Q4R5Q2 (ATP synthase subunit b), Macaca fascicularis

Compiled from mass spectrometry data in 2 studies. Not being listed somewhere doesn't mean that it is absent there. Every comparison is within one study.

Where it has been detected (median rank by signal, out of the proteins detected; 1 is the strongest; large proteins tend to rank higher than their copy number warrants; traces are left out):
  cerebral cortex [no. 120 of 5300 (1 study)]
  spinal cord [no. 180 of 5200 (1 study)]
  liver [no. 420 of 4300 (1 study)]